**Homo sapiens SRA1 Steroid receptor RNA activator 1 [Q9HD15] (entries 1 to 257 of 514)**

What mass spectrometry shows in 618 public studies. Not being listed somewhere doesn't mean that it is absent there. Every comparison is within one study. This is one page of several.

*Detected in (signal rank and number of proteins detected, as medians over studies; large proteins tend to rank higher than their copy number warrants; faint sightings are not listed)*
  aortic endothelial cells	#280 of 8600 (1 study)
  brain endothelial cells	#280 of 8500 (1 study)
  kidney endothelial cells	#300 of 8500 (1 study)
  lung endothelial cells	#310 of 8500 (1 study)
  liver endothelial cells	#310 of 8400 (1 study)
  blood outgrowth endothelial cells	#330 of 8300 (1 study)
  cardiac endothelial cells	#330 of 8400 (1 study)
  MRC-5 cells (Homo sapiens with Simian adenovirus Y25 with Severe acute respiratory syndrome coronavirus 2)	#1200 of 5900 (1 study)
  lymphoma cell lines	#1500 of 9100 (1 study)
  MRC-5 cells	#1200 of 5900 (1 study)
  mammary xenograft tumor (Homo sapiens with Mus musculus)	#1400 of 8100 (1 study)
  RERF-LC-KJ cells	#950 of 3300 (1 study)
  CHME3 cells	#1000 of 3800 (1 study)
  SeAx cells	#990 of 3500 (1 study)
  hESC-derived organoids	#1500 of 7200 (1 study)
  PANC-1 and stellate cell co-culture	#850 of 2200 (1 study)
  colon cancer cells	#1500 of 6100 (1 study)
  perirhinal cortex	#1400 of 4900 (1 study)
  H1299 cells	#1700 of 7500 (2 studies, 1100 to 2300)
  pancreatic cancer cell lines	#1200 of 3500 (1 study)
  SNU-387 cells	#1600 of 6300 (2 studies, 790 to 2500)
  cancer cell lines	#1700 of 6900 (2 studies, 1500 to 2000)
  BT40 cells	#1500 of 4600 (1 study)
  SQ20B cells	#1300 of 3200 (1 study)
  SK-OV-3 cells	#1200 of 2800 (4 studies, 560 to 2900)
  NCI-H1975 cells	#2000 of 7900 (1 study)
  hematopoietic stem cells	#1300 of 3500 (1 study)
  SK-MEL-2 cells	#1900 of 6600 (1 study)
  JJN-3 cells	#2200 of 8400 (1 study)
  ACH-3P cells	#1200 of 2600 (1 study)
  prostate cancer organoids	#2000 of 7100 (1 study)
  SK-MEL-28 cells	#2600 of 11000 (1 study)
  luminal progenitor cells	#1900 of 5800 (1 study)
  mesenchymal stem cells	#2000 of 6300 (3 studies, 920 to 2000)
  SK-BR-3 cells	#1900 of 5700 (2 studies, 1300 to 2500)
  low-grade serous ovarian carcinoma cell lines	#1800 of 5500 (1 study)
  MFM223 and MDA-MB-231 cells	#2100 of 6900 (1 study)
  testis	#1900 of 5700 (1 study)
  cholangiocytes	#2200 of 7500 (1 study)
  Flp-In 293 cells	#2200 of 7700 (1 study)
  myotubes	#1800 of 4800 (1 study)
  SNU-C5 cells (Homo sapiens with Escherichia coli)	#2500 of 9100 (1 study)
  HBEC3-KT cells	#1800 of 4600 (1 study)
  colorectal cancer organoids	#2100 of 6300 (2 studies, 2000 to 2200)
  SNU-C5 cells	#2300 of 8000 (1 study)
  HCT-15 cells	#2000 of 5900 (2 studies, 560 to 3500)
  pelvis bone marrow	#2000 of 5500 (1 study)
  BLM cells	#2300 of 7700 (1 study)
  T2 cells	#1800 of 4700 (1 study)
  SW480 cells	#2300 of 7400 (6 studies, 1600 to 3000)
  Panc-1 cells	#2100 of 6200 (6 studies, 920 to 3100)
  HUVEC-CS cells	#2100 of 5900 (1 study)
  HUVEC	#2500 of 8500 (3 studies, 330 to 3300)
  GAMG cells	#2300 of 7000 (2 studies, 2100 to 2400)
  SK-MEL-147 cells	#2500 of 8000 (1 study)
  LPS141 cells	#2200 of 6600 (1 study)
  cultured breast cell line	#2300 of 6900 (1 study)
  SW1990 cells	#2300 of 7000 (1 study)
  MCF10A cells	#2200 of 6300 (7 studies, 1500 to 4300)
  U-87 MG cells	#2400 of 7400 (3 studies, 1900 to 2900)
  BJ-5ta cells	#2200 of 6400 (1 study)
  H1688 cells	#1300 of 2200 (1 study)
  HK-2 cells (Homo sapiens with Severe acute respiratory syndrome coronavirus 2)	#1900 of 4300 (1 study)
  SD-1 cells	#2200 of 5700 (1 study)
  A431 cells	#2500 of 7900 (3 studies, 2500 to 5400)
  1321N1 cells	#3000 of 11000 (1 study)
  SIG-M5 cells	#2200 of 5800 (1 study)
  T cells	#1900 of 4400 (3 studies, 1900 to 2800)
  iPSC-derived astrocytes (Homo sapiens with JC polyomavirus)	#2600 of 7600 (1 study)
  NLF cells	#1800 of 3600 (1 study)
  MEL202 R625G-DEG cells	#2600 of 7900 (1 study)
  LM3 cells	#2200 of 5300 (1 study)
  T-REx-293 cells	#2800 of 8900 (1 study)
  HPAC cells	#2300 of 6100 (1 study)
  ABC-1 cells	#1700 of 3300 (1 study)
  podocytes	#1600 of 2900 (1 study)
  DKFZ-BT40 cells	#2300 of 5600 (1 study)
  AML cells	#2400 of 6200 (2 studies, 2000 to 2700)
  SKM-1 cells	#2300 of 6000 (1 study)
  spleen	#1700 of 3200 (1 study)
  SCC61 cells	#1800 of 3300 (1 study)
  OV81.2 cells	#2600 of 7200 (1 study)
  HMy2.C1R cells	#2700 of 7700 (1 study)
  trophectoderm-like cells	#2900 of 8600 (1 study)
  KMS-34 cells	#2100 of 4700 (1 study)
  ovarian clear cell carcinoma cells	#2400 of 6100 (1 study)
  Panc 10.05 cells	#2300 of 5500 (1 study)
  A549 cells (Homo sapiens with Severe acute respiratory syndrome coronavirus 2)	#2400 of 6000 (2 studies, 2200 to 2600)
  imBMEP-A cells	#1800 of 3500 (1 study)
  K562 cells	#2500 of 6200 (19 studies, middle half 2100 to 3400)
  HT-1080 cells	#2600 of 6900 (2 studies, 2300 to 2900)
  THP-1 macrophages	#2300 of 5500 (5 studies, 2100 to 4400)
  PC-3 cells	#2600 of 6900 (5 studies, 1300 to 3300)
  JSQ-3 cells	#1800 of 3300 (1 study)
  NCI-H929 cells	#2900 of 8500 (1 study)
  SW620 cells	#2600 of 6700 (4 studies, 2200 to 3300)
  prostate cancer cells	#2400 of 5800 (2 studies, 1300 to 3500)
  AsPC-1 cells	#2300 of 5300 (2 studies, 2100 to 2500)
  RKO cells	#2600 of 6500 (6 studies, 2400 to 3900)
  pancreatic cancer cells	#2700 of 7000 (2 studies, 2000 to 3300)
  HPAF-II cells	#1900 of 3400 (2 studies, 1300 to 2400)
  BeWo b30 cells	#2000 of 4000 (1 study)
  H460 cells	#2600 of 6500 (1 study)
  CD4+ CAR-T cells	#2300 of 5100 (1 study)
  iPSC-derived cardiomyocytes	#2600 of 6400 (2 studies, 2200 to 2900)
  KM12C cells	#2700 of 6800 (1 study)
  HL-60 cells	#2500 of 5700 (3 studies, 1500 to 3800)
  fibroblasts (Homo sapiens with Murine respirovirus)	#2800 of 7300 (1 study)
  HEK293 Flp-In cells	#3000 of 8400 (1 study)
  MCF-7 cells	#2800 of 7200 (13 studies, middle half 2400 to 3400)
  MIA PaCa-2 cells	#2400 of 5600 (10 studies, middle half 2100 to 2700)
  A549 cells (Homo sapiens with Simian adenovirus Y25 with Severe acute respiratory syndrome coronavirus 2)	#2600 of 6400 (1 study)
  MCF7 and T47D cells	#2800 of 7400 (1 study)
  soleus muscle	#2300 of 4700 (2 studies, 1900 to 2600)
  Jurkat cells	#2700 of 6500 (14 studies, middle half 2400 to 3400)
  activated CD4+ T cells	#1900 of 3400 (1 study)
  iPSC-derived myoblasts	#2500 of 5700 (1 study)
  vertebra bone marrow	#2500 of 5400 (1 study)
  synovial fibroblasts	#2100 of 4100 (2 studies, 740 to 3500)
  A549 cells	#2800 of 7300 (18 studies, middle half 2700 to 3600)
  PNT1A cells	#2400 of 5300 (1 study)
  hTERT RPE-1 cells	#3000 of 7800 (2 studies, 2600 to 3300)
  KM12SM cells	#2700 of 6700 (1 study)
  Caki-2 cells	#1900 of 3300 (1 study)
  HFF-1 cells	#2700 of 6500 (2 studies, 2400 to 3100)
  blood platelets	#2200 of 4100 (1 study)
  dermis	#1700 of 2500 (2 studies, 1500 to 1900)
  fibroblasts	#2800 of 6800 (5 studies, 1900 to 4200)
  NCI-H1650 cells	#2000 of 3300 (1 study)
  GSC456 glioblastoma stem cells	#2800 of 7000 (1 study)
  DLD-1 cells	#2600 of 5600 (6 studies, 2000 to 4200)
  A375 cells	#2700 of 6100 (11 studies, middle half 2400 to 2800)
  monocytes	#2100 of 3900 (1 study)
  low-density neutrophils	#1900 of 3200 (1 study)
  mesangial cells	#2800 of 6800 (1 study)
  foreskin fibroblasts	#2900 of 7200 (1 study)
  skin fibroblasts	#2300 of 4500 (5 studies, 2100 to 3400)
  MD55A3 cells	#3000 of 7700 (1 study)
  HaCaT cells	#3100 of 8400 (3 studies, 2600 to 3400)
  kidney tubular epithelial cells	#3300 of 9200 (1 study)
  A549-ACE2 cells (Homo sapiens with Severe acute respiratory syndrome-related coronavirus)	#2600 of 5700 (1 study)
  UM-UC-3 cells	#2500 of 5200 (1 study)
  NCI-H2030 cells	#2600 of 5600 (2 studies, 2300 to 2900)
  urothelial tumor cells	#2100 of 3700 (1 study)
  leukemic stem/progenitor cells	#3100 of 7800 (1 study)
  TIG-3 cells	#2800 of 6700 (1 study)
  PLB-985 cells	#2700 of 5900 (1 study)
  143B cells	#2300 of 4500 (1 study)
  bronchial epithelial cells (Homo sapiens with Severe acute respiratory syndrome coronavirus 2)	#2600 of 5400 (1 study)
  WM239A cells	#2900 of 7200 (1 study)
  GP2d cells	#2700 of 6200 (1 study)
  Caco-2 cells (Homo sapiens with Severe acute respiratory syndrome coronavirus 2)	#2500 of 5100 (4 studies, 2000 to 4100)
  PSN1 cells	#3300 of 8900 (1 study)
  K029A cells	#2800 of 6600 (1 study)
  coronary artery smooth muscle cells	#2100 of 3600 (2 studies, 1900 to 2300)
  LM2 cells	#3000 of 7400 (1 study)
  KM12 cells	#2900 of 6700 (1 study)
  MOLT-4 cells	#2600 of 5600 (2 studies, 2600 to 2700)
  bone marrow mesenchymal stromal cells	#2700 of 5800 (1 study)
  HT-29 cells	#3200 of 8300 (4 studies, 2100 to 4300)
  induced regulatory T cells	#2100 of 3500 (1 study)
  EA.hy926 cells	#3200 of 7900 (2 studies, 2800 to 3500)
  SUP-T1 cells	#2000 of 3100 (1 study)
  microglia	#3000 of 7200 (1 study)
  bronchial epithelial cells (Homo sapiens with Severe acute respiratory syndrome-related coronavirus)	#2600 of 5400 (1 study)
  bronchial epithelial cells	#2700 of 5500 (1 study)
  Mono-Mac-6 cells	#2800 of 6000 (1 study)
  A2780 cells	#2800 of 6100 (4 studies, 1300 to 3900)
  MV4-11 cells	#2900 of 6300 (6 studies, 1700 to 3400)
  MDA-MB-415 cells	#2300 of 4000 (1 study)
  neutrophils	#2000 of 3000 (4 studies, 280 to 2600)
  MDA-MB-231 cells	#2800 of 5700 (21 studies, middle half 2500 to 3000)
  DKFZ-BT66 cells	#2800 of 5700 (1 study)
  melanoma cells	#3200 of 7400 (1 study)
  HFFF-TERT fibroblasts (Homo sapiens with Human betaherpesvirus 5)	#3200 of 7800 (1 study)
  OCI-AML2 cells	#2900 of 6100 (1 study)
  Flp-In T-REx 293 cells	#3400 of 8300 (1 study)
  HCT116 cells	#2900 of 6000 (23 studies, middle half 2500 to 3400)
  HEK293T cells	#2900 of 6300 (24 studies, middle half 2400 to 3600)
  MM6 cells	#2800 of 5900 (1 study)
  U251 cells	#3000 of 6600 (2 studies, 2800 to 3200)
  AMO-1 cells	#2700 of 5300 (1 study)
  prostate tumor orthograft (Homo sapiens with Mus musculus)	#2000 of 3000 (1 study)
  Capan-2 cells	#2600 of 4900 (1 study)
  LS180 cells	#3900 of 11000 (1 study)
  MOLM-13 cells	#3200 of 7600 (2 studies, 2800 to 3700)
  THP-1 cells	#2800 of 5500 (10 studies, middle half 2500 to 3000)
  pancreatic stellate cells	#2400 of 4200 (1 study)
  skin organoid epidermis	#3100 of 7100 (1 study)
  SiHa cells (Homo sapiens with Human papillomavirus type 16)	#2300 of 3900 (1 study)
  ML-2 cells	#2900 of 5800 (1 study)
  HFFF2 cells	#3100 of 6700 (1 study)
  pericytes (Homo sapiens with Severe acute respiratory syndrome coronavirus 2)	#3000 of 6500 (1 study)
  A375R cells	#2800 of 5600 (1 study)
  AC16 cells (Homo sapiens with Severe acute respiratory syndrome coronavirus 2)	#2500 of 4400 (1 study)
  HPNE cells	#2700 of 4900 (1 study)
  Caki-1 cells	#2200 of 3400 (1 study)
  SEM cells	#3400 of 8100 (1 study)
  SCaBER cells	#2800 of 5400 (1 study)
  IMR-90 cells	#3300 of 7500 (1 study)
  blood neutrophils	#2500 of 4400 (4 studies, 2000 to 3000)
  HaCaT cells (Homo sapiens with Human alphaherpesvirus 1)	#3100 of 6600 (1 study)
  MDA-MB-231-LM2 cells	#2900 of 5600 (1 study)
  cancer-associated fibroblasts	#3100 of 6700 (2 studies, 1900 to 4300)
  A549 cells (Homo sapiens with Influenza B virus)	#2800 of 5300 (1 study)
  JeKo-1 cells	#2900 of 5500 (1 study)
  DU145 cells	#3000 of 6200 (2 studies, 2000 to 4000)
  CD8+ CAR-T cells	#3100 of 6400 (1 study)
  U2OS cells	#3100 of 6700 (11 studies, middle half 2600 to 3700)
  myoblasts	#2200 of 3400 (1 study)
  A549-ACE2 cells (Homo sapiens with Severe acute respiratory syndrome coronavirus 2)	#2900 of 5700 (3 studies, 2600 to 3600)
  LNCaP cells	#3100 of 6400 (4 studies, 1500 to 4000)
  THP-1 cells (Homo sapiens with Semliki Forest virus)	#2700 of 4900 (1 study)
  U-937 cells	#3000 of 5800 (5 studies, 2100 to 3500)
  hippocampal graft (Homo sapiens with Mus musculus)	#3400 of 7600 (1 study)
  PL-21 cells	#2900 of 5700 (1 study)
  A549-ACE2 cells	#2900 of 5700 (3 studies, 2700 to 3600)
  SK-N-BE(2)-C cells	#2700 of 4700 (1 study)
  1BR3-hTERT cells	#3400 of 7400 (1 study)
  RPMI-8226 cells	#3100 of 6200 (2 studies, 2700 to 3400)
  neural progenitor cells	#3300 of 7300 (3 studies, 3100 to 4500)
  glioma stem cells	#3600 of 8500 (2 studies, 2800 to 4500)
  SK-MEL-239 cells	#2700 of 4700 (1 study)
  A549 cells (Homo sapiens with Influenza A virus)	#2900 of 5600 (3 studies, 2300 to 4400)
  pericytes (Homo sapiens with Human immunodeficiency virus 1 with Severe acute respiratory syndrome coronavirus 2)	#3200 of 6500 (1 study)
  dermal fibroblasts	#3100 of 6100 (4 studies, 2200 to 4400)
  induced pluripotent stem cells	#3500 of 7900 (10 studies, middle half 3200 to 3600)
  NCI-H292 cells	#3000 of 6000 (1 study)
  differentiated neural progenitor cells	#3000 of 5900 (1 study)
  MAST109 cells	#3700 of 8700 (1 study)
  A-498 cells	#2900 of 5300 (2 studies, 2200 to 3600)
  MDA-MB-468 cells	#3100 of 6200 (4 studies, 2600 to 3800)
  A1847 cells	#2600 of 4400 (1 study)
  LX-2 cells	#3400 of 7300 (2 studies, 3300 to 3400)
  KCNR cells	#3700 of 8700 (1 study)
  stem cell-derived islets	#2700 of 4700 (1 study)
  Mast97 cells	#3700 of 8700 (1 study)
  myoblasts (Homo sapiens with Zika virus)	#2300 of 3300 (1 study)
  embryonic stem cells	#3800 of 9000 (3 studies, 3400 to 4800)
  MEG-01 cells	#3400 of 7300 (2 studies, 2500 to 4400)
  iPSC-derived midbrain progenitor cells	#3300 of 6700 (1 study)
  LS1034 cells	#3600 of 7900 (1 study)
  double-positive cells	#3000 of 5800 (1 study)
  T47D cells	#2900 of 5200 (6 studies, 2400 to 4500)
  Ewing sarcoma cells	#3400 of 7300 (1 study)
  cultured adipocytes	#3100 of 6000 (1 study)
  ACHN cells	#2400 of 3400 (1 study)
  Caco-2 cells	#3000 of 5700 (4 studies, 2000 to 4100)
  trophoblast stem cells	#2900 of 5200 (2 studies, 2000 to 3800)
  OCI-AML5 cells	#3100 of 5900 (1 study)
  gingival fibroblasts (Homo sapiens with Human alphaherpesvirus 1)	#2900 of 5200 (1 study)
  SK-N-BE(2) cells	#3500 of 7600 (1 study)
  NIH:OVCAR-3 cells	#2900 of 4900 (1 study)
  Expi293F cells	#2400 of 3400 (1 study)
  OVCAR-3 cells	#3800 of 8700 (2 studies, 2500 to 5100)
  A673 cells	#3100 of 5900 (2 studies, 2100 to 4200)
  pancreatic neuroendocrine neoplasm	#3400 of 7000 (1 study)